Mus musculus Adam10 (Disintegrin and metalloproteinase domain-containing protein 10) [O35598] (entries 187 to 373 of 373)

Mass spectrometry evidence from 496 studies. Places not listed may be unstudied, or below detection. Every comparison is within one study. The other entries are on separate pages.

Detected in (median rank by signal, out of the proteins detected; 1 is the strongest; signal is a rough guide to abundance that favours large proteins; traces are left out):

- heart | #2600 of 4700 (14 studies, middle half 2300 to 2900)
- hypothalamus | #3000 of 6300 (5 studies, 2100 to 4100)
- Neuro-2a cells | #3300 of 7200 (2 studies, 3100 to 3500)
- skeletal muscle | #3300 of 7500 (2 studies, 2700 to 4000)
- head | #3000 of 5800 (1 study)
- RAW264.7 cells | #2900 of 5300 (3 studies, 2600 to 3100)
- neocortex | #2800 of 5100 (1 study)
- liver | #3100 of 6000 (36 studies, middle half 2600 to 3500)
- prefrontal cortex | #3000 of 5600 (4 studies, 2800 to 3800)
- Paneth cells (Mus musculus with Salmonella enterica) | #2700 of 4600 (1 study)
- small cell lung cancer cells | #3000 of 5700 (1 study)
- left ventricle | #2800 of 4900 (4 studies, 2400 to 3100)
- embryonic cerebral cortex | #3200 of 6200 (2 studies, 2600 to 3700)
- sublingual gland | #2500 of 3900 (1 study)
- back skin | #2400 of 3600 (1 study)
- naive CD8+ T cells | #2800 of 4700 (2 studies, 2700 to 2900)
- B16 cells | #3100 of 5600 (1 study)
- embryo head | #3600 of 7400 (1 study)
- iKras PDAC cells | #3000 of 5100 (1 study)
- primary myoblasts | #3000 of 5000 (2 studies, 2100 to 3900)
- mIMCD3 cells | #3100 of 5500 (1 study)
- cytotoxic T cells | #3400 of 6600 (5 studies, 2300 to 4000)
- CGR8 cells | #3300 of 6000 (1 study)
- spleen B cells | #3300 of 5900 (2 studies, 2900 to 3600)
- heart left ventricle | #3100 of 5100 (2 studies, 3000 to 3300)
- hepatocytes | #3700 of 7100 (2 studies, 3400 to 4000)
- spermatogonia | #3100 of 4600 (1 study)
- spermatocytes | #3800 of 7000 (1 study)
- pericytes | #3200 of 5000 (1 study)
- T cells | #3600 of 6100 (3 studies, 2700 to 3600)
- primary neurons | #4400 of 9200 (1 study)
- BV-2 cells | #3600 of 6200 (3 studies, 3600 to 4000)
- pluripotent stem cells | #3800 of 7000 (1 study)
- spinal cord neural stem cells | #3400 of 5400 (1 study)
- testis | #4200 of 8400 (3 studies, 2600 to 4300)
- marginal zone B cells | #3300 of 4900 (1 study)
- splenic marginal zone B cells | #3300 of 4900 (1 study)
- hippocampal graft (Homo sapiens with Mus musculus) | #4100 of 7600 (1 study)
- retinal progenitor cells | #3300 of 4700 (1 study)
- embryonic stem cells | #3900 of 6800 (7 studies, 2600 to 4700)
- calvarial osteoblasts | #3400 of 4800 (1 study)
- LLC cells | #3700 of 5500 (1 study)
- Hepa 1-6 cells | #4600 of 7800 (1 study)

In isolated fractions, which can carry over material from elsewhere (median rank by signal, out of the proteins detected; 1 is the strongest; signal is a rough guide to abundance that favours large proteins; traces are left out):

- B16-F1R2 cells, extracellular vesicles | #89 of 1500 (1 study)
- brain endothelial cells, culture medium | #100 of 2000 (1 study)
- dermal microvascular endothelial cells, extracellular vesicles | #140 of 3300 (1 study)
- T-cell blasts, T-cell immunological synaptosomes | #140 of 3300 (1 study)
- cytotoxic T cells, extracellular vesicles | #94 of 1500 (1 study)
- T-cell blasts, exosomes | #140 of 3100 (1 study)
- B16-F1 cells, extracellular vesicles | #120 of 1500 (1 study)
- 8661 pancreatic cancer cells, culture medium | #170 of 2600 (1 study)
- blood serum, extracellular vesicles (Mus musculus with Leishmania infantum) | #64 of 280 (1 study)
- RAW264.7 cells, exosomes | #120 of 790 (1 study)
- Melan-A cells, extracellular vesicles | #120 of 830 (1 study)
- prostate organoids, culture medium | #78 of 310 (1 study)
- pancreatic cancer cells, cell surface | #120 of 590 (1 study)
- M1 myeloid leukemia cells, cell surface | #140 of 800 (1 study)
- reprogrammed hepatocytes, culture medium | #220 of 1700 (1 study)
- 67NR cells, extracellular vesicles | #120 of 510 (1 study)
- HCA1 hepatocellular carcinoma cells, extracellular vesicles | #140 of 560 (1 study)
- MC38 cells, culture medium | #240 of 1800 (1 study)
- B16-F10 cells, extracellular vesicles | #220 of 1400 (2 studies, 160 to 280)
- induced regulatory T cells, cell surface | #290 of 2400 (1 study)
- bone marrow-derived macrophages, phagosomes | #280 of 2100 (1 study)
- TKE2 cells, extracellular vesicles | #210 of 1200 (1 study)
- pancreatic cancer cells, culture medium | #330 of 2800 (1 study)
- brown adipocytes, mitochondria | #370 of 3200 (1 study)
- lung, extracellular vesicles | #340 of 2600 (1 study)
- 9091 pancreatic cancer cells, culture medium | #370 of 2700 (1 study)
- embryonic fibroblasts, culture medium | #360 of 2200 (2 studies, 200 to 530)
- brain endothelial cells, extracellular vesicles | #560 of 4900 (1 study)
- placenta, extracellular vesicles | #300 of 1200 (1 study)
- intestine, integral membranes | #390 of 1900 (1 study)
- kidney, integral membranes | #380 of 1700 (1 study)
- lung, integral membranes | #430 of 2200 (1 study)
- brain microvessels, microvascular fragments | #930 of 9100 (1 study)
- brain, myelin | #380 of 1300 (2 studies, 300 to 450)
- spleen, integral membranes | #510 of 2200 (1 study)
- SCLC cells, extracellular vesicles | #520 of 2300 (1 study)
- brain and spinal cord, myelin | #720 of 4400 (1 study)
- GT1-7 cells, light organelle pellet | #660 of 3500 (1 study)
- gonadal white adipocytes, culture medium | #970 of 6900 (1 study)
- bone marrow, membranes | #1100 of 8500 (1 study)
- urinary bladder, integral membranes | #550 of 1800 (1 study)
- brain, extracellular vesicles | #810 of 3700 (1 study)
- GT1-7 cells, mitochondria | #820 of 3400 (1 study)
- astrocytes, culture medium | #830 of 3400 (1 study)
- E0771 LM2 cells, plasma membrane | #840 of 3300 (1 study)
- small intestinal epithelial cells, membranes | #1200 of 6400 (1 study)
- cancer-associated fibroblasts, culture medium | #920 of 3400 (1 study)
- mesothelial cells, membranes | #1500 of 6000 (1 study)
- C2C12 cells, cytoplasm | #1900 of 6900 (1 study)
- cerebral cortex, synaptoneurosomes | #2400 of 8600 (1 study)
- hippocampus, synaptosomes | #2400 of 8100 (1 study)

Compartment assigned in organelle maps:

- plasma membrane | cortical neurons, liver, E14TG2a cells

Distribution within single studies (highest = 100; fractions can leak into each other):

- podocytes 100, glomerular endothelial cells 39, mesangial cells 30
- lung 100, kidney 14, spleen 5, thymus 2
- MII oocytes 100, late 1-cell embryo 73, late 2-cell embryo 69, 4-cell embryo 65, down to morula 45
- cultured microglia 100, BV-2 cells 33, microglia 27
- kidney 100, brain 61, liver 45
- lung 100, stomach 73, bone marrow 65, spleen 63, down to liver 23
- sciatic nerve 100, dorsal root ganglion 55, dorsal spinal cord 33, paw skin 29
- fractions of neural stem cells: nucleus 100, whole 71, cytosol 35
- fractions of 4T1 cells: small extracellular vesicles 100, motile vesicles 13, blebbisomes 4, 2800 g pellet 4, down to large extracellular vesicles 3

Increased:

- conditioned medium of lethally irradiated mouse 3T3-J2 fibroblast feeder cells | low-quality vs standard-quality feeder layer, medium at 6 h | 5.6-fold (n=3)
- conditioned medium of lethally irradiated mouse 3T3-J2 fibroblast feeder cells | low-quality vs standard-quality feeder layer, medium at 16 h | 3.4-fold (n=3)
- primary B cells from mouse lymph nodes, activated in culture | LPS + IL-4 stimulation vs naive | 2.2-fold (n=3)
- primary B cells from mouse lymph nodes | activated vs naive | 3-fold (n=3)
- CD19+ B cells sorted from lymph nodes of adult C57BL/6 mice | LPS and IL-4 (24 h) vs naive | 1.6-fold (n=3)
- B cells purified from lymph nodes of adult C57BL/6 mice | anti-IgM (40 h) vs naive | 1.8-fold (n=3)
- B cells purified from lymph nodes of adult C57BL/6 mice | anti-IgM + anti-CD40 + IL-4 (40 h) vs naive | 1.8-fold (n=3)
- B cells purified from lymph nodes of adult C57BL/6 mice | anti-IgM + IL-4 (40 h) vs naive | 2.2-fold (n=3)
- membrane fraction of bone marrow cells from INR leukemic mice co-cultured with bone marrow endothelial cells | Compound 27 Elovl1 inhibitor (7 days) vs vehicle | 1.8-fold (n=3)
- bone marrow-derived macrophages differentiated in vitro with M-CSF from C57BL/6J mice | LPS plus dexamethasone vs LPS alone (24 h) | 1.9-fold (n=4)
- primary CD4+ T cells from mice transduced with an empty vector | CD3/CD28 activation for 24 h vs non-stimulated, empty vector | 2.1-fold (n=4)
- primary CD4+ T cells from mice transduced with an empty vector | CD3/CD28 activation for 48 h vs non-stimulated, empty vector | 2.1-fold (n=4)
- CD8+ T cells from wild-type mice | CD3/CD28 stimulation for 48 h vs not stimulated, Foxk1 knockout | 1.6-fold (n=4)
- 46C mouse embryonic stem cells | 2i + LIF medium vs serum + LIF medium | 1.7-fold (n=2)
- mouse embryonic stem cell-derived gastruloids | 96 h vs 0 h | 1.7-fold (n=3)
- mouse embryonic stem cell-derived gastruloids | 120 h vs 0 h | 2.8-fold (n=3)
- cell-surface proteins captured from mouse M1 myeloid leukemia cells | MARCH1 overexpression vs control vector | 1.5-fold (n=5)
- extracellular vesicles from mouse macrophage cultures | Ba-EVs (periodontitis model) vs control EVs | 1.5-fold (n=3)
- cultured primary mouse mast cells | IL-4 vs untreated | 2.1-fold (n=4)
- cultured primary mouse mast cells | IgE and IL-4 vs untreated | 2.1-fold (n=4)
- cultured primary mouse mast cells | IL-4 and IL-33 vs untreated | 2.1-fold (n=4)
- cultured primary mouse mast cells | IgE, IL-4 and IL-33 vs untreated | 1.7-fold (n=4)
- MutuDC dendritic cell line from mouse | bafilomycin A1 vs mock | 1.8-fold (n=3)
- oocytes isolated from mouse ovaries | postnatal day 15 vs day 10 | 2.3-fold (n=6)
- pancreatic islets of female mice | beta-cell Vps41 knockout vs floxed control | 1.5-fold (n=3)
- subcutaneous white adipose tissue of adult male C57BL/6 mice | high-fat diet vs control diet | 1.8-fold (n=6)

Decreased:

- secreted proteins in concentrated culture supernatant of mouse 9091 pancreatic cancer cells | trametinib plus nintedanib (3 days) vs untreated | 1.8-fold (n=3)
- splenic CD23+ B cells from mice, purified and stimulated in vitro | TLR9 ligand added vs none, in wild-type B cells stimulated with anti-IgM and anti-CD40 | 1.4-fold (n=4)
- splenic CD23+ B cells from mice, purified and stimulated in vitro | TLR9 ligand added vs none, in Rock1 knockout B cells stimulated with anti-IgM and anti-CD40 | 1.4-fold (n=4)
- blastocysts from C57BL/6J female x PWK/PhJ male mice, cultured in vitro from 8-cell embryos vs full-grown oocytes of C57BL/6J female mice | blastocyst vs full-grown oocyte | 14-fold (n=2)
- bone marrow-derived macrophages differentiated in vitro with M-CSF from C57BL/6J mice | LPS (10 ng/ml, 24 h) vs untreated | 1.7-fold (n=4)
- sorted CD45-intermediate B220-intermediate IgM-negative pro- and pre-B cell precursors from bone marrow of mice | leukemia with heterozygous mutant IL7R vs control pro/pre-B cells | 2.2-fold (n=3)
- sorted CD45-intermediate B220-intermediate IgM-negative pro- and pre-B cell precursors from bone marrow of mice | leukemia with homozygous mutant IL7R vs control pro/pre-B cells | 2.3-fold (n=3)
- decellularized extracellular matrix of colon from mice | DSS colitis day 10 vs healthy | 1.6-fold (n=5)
- female 1.8 XX mouse embryonic stem cells | XO vs XX wild type | 1.7-fold (n=6)
- isolated glomeruli of mice | podocyte-specific Thsd7a knockout vs wild type | 2.4-fold (n=6)
- medium conditioned for 24 h by gonadal white adipose tissue adipocytes from high-fat-diet-fed mice | medium from Atg7 knockout adipocytes vs medium from wild type adipocytes, both on high-fat diet | 3.1-fold (n=4)
- mouse H2.35 liver epithelial cells | 10 µM remdesivir vs infected DMSO control | 3.3-fold (n=3)
- immortalized adult-derived mouse microglial (IMG) cells | LPS (24 h) vs untreated, in wild type cells | 1.6-fold (n=3)
- extracellular vesicles from J774 mouse macrophage cultures | Coxiella burnetii infection vs uninfected | 2.8-fold
- isolated glomeruli of mice | podocyte-specific Thsd7a knockout vs wild type, both injected with control IgG | 2.2-fold (n=8)
- liver of C57BL/6J mice | 4 weeks vs 1 week of age | 1.6-fold (n=10)
- quiescent primary lung fibroblasts from mice, grown to confluence in culture | 450 mOsm/l medium vs 350 mOsm/l control, both at 37 °C | 1.5-fold (n=2)
- mouse macrophages in culture | Neisseria OMVs (50 µg/mL, 24 h) vs PBS | 3.3-fold (n=3)
- matrix vesicles isolated from extracellular matrix of MC3T3-E1 mouse osteoblast cultures | day 21 vs day 7 of osteogenic differentiation | 2.4-fold (n=3)
- mouse NIH-3T3 fibroblasts | valinomycin vs vehicle | 2-fold (n=3)
- conditioned medium of cultured pancreatic cancer cells derived from KPCP mouse tumors | BB94 vs DMSO | 1.6-fold (n=3)
- mouse RAW264.7 macrophage cell line | IFN-γ and LPS (24 h) vs untreated | 5-fold (n=3, technical repeats)
- RAW264.7-Dox-Cas9 mouse macrophage cells with Cas9 induced by doxycycline | Psmb7 knockout vs ROSA control knockout, untreated | 1.6-fold (n=3)
- RAW264.7-Dox-Cas9 mouse macrophage cells with Cas9 induced by doxycycline | LPS vs untreated, in ROSA control knockout cells | 1.6-fold (n=3)
- sorted male germ cells from mouse testis | zygotene vs leptotene spermatocytes | 2.6-fold (n=3)
- sorted male germ cells from mouse testis | early pachytene vs zygotene spermatocytes | 1.6-fold (n=3)
- spleen of C57BL/6J mice | 4 weeks vs 1 week of age | 1.6-fold (n=10)

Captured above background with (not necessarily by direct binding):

- APEX2 proximity-labelling streptavidin pull-downs from mouse C2C12 myoblasts | Twinkle-K320E-APEX2 vs empty vector | 2.1-fold (n=3)
- streptavidin pull-downs of biotin-tagged proteins from OT-1 CD8+ T cells on DNA tension probe surfaces presenting pMHC N4 | lock-HRP conjugate vs unlinked lock and HRP mixture, on pMHC N4 probes | 4-fold (n=3)
- primary hippocampal neurons from wild-type neonatal mice cultured to DIV12, biotinylated by antibody-guided proximity labeling | anti-IgLON5 antibody-induced IgLON5 cluster proximity labeling vs control IgG labeling | 2.5-fold (n=4)
- acyl-biotin exchange pull-downs from immortalized mouse bone marrow-derived macrophages | hydroxylamine-treated vs no-hydroxylamine control, untreated cells | 3.8-fold (n=3)
- acyl-biotin exchange pull-downs from immortalized mouse bone marrow-derived macrophages | hydroxylamine-treated vs no-hydroxylamine control, LPS-stimulated cells | 4.5-fold (n=3)
- streptavidin pull-downs from mouse MuTuDC dendritic cells expressing TurboID-IRAP | biotin added vs no biotin, after yeast cell uptake | quantified only in with biotin (n=4)
- sciatic nerve axoplasm of mice, pulled down with biotinylated RNA | B2 SINE 3' fragment RNA pull-down vs biotin-only pull-down | 2.4-fold (n=3)

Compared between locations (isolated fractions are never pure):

- extracellular vesicles from mouse 4T1 breast cancer cells | MoVes vs small EVs | 7-fold lower (n=3)
- extracellular vesicles from mouse 4T1 breast cancer cells | MoVes vs large EVs | 3.1-fold higher (n=3)
- Mus musculus | brain capillary fraction vs whole brain lysate | 5.4-fold higher (n=4)
- Mus musculus | isolated brain endothelial cells vs full brain tissue | 3.5-fold higher (n=4)
- Mus musculus | GFP-positive interneurons vs GFP-negative cells, both sham | 4.6-fold lower (n=6)
- Mus musculus | dorsal spinal cord vs dorsal root ganglia | 1.6-fold lower (n=6)
- Mus musculus | kidney vs brain | 1.4-fold higher (n=2)
- Mus musculus | kidney vs brain | 1.6-fold higher (n=2)
- Mus musculus nuclear extract | kidney vs liver, ZT4 | 2.8-fold higher (n=3)
- Mus musculus nuclear extract | kidney vs liver, ZT7 | 2.4-fold higher (n=3)
- Mus musculus nuclear extract | kidney vs liver, ZT10 | 3.2-fold higher (n=3)
- Mus musculus | liver vs brain | 1.4-fold lower (n=2)
- Mus musculus | lung vs kidney | 5.9-fold higher (n=3)
- Mus musculus nuclear extract | lung vs liver, ZT7 | 6-fold higher (n=3)
- Mus musculus nuclear extract | lung vs liver, ZT10 | 4.4-fold higher (n=3)
- mouse neural stem cells | nucleus vs cytosol | 2.8-fold higher (n=4)
- Mus musculus | podocytes vs endothelial cells | 2.5-fold higher (n=5)
- Mus musculus | preCFU-E vs preMegE, both wild type | 1.5-fold lower (n=3)
- Mus musculus | epithelial cell-enriched fraction vs whole jejunum tissue | 1.6-fold higher (n=9)
- Mus musculus T-cell blasts | TIS vs parental cell lysate | 15-fold higher (n=3)
- Mus musculus T-cell blasts | exosomes vs parental cell lysate | 16-fold higher (n=3)
- Mus musculus T-cell blasts | TIS vs parental cell lysate | 7.6-fold higher (n=3)
- Mus musculus T-cell blasts | exosomes vs parental cell lysate | 13-fold higher (n=3)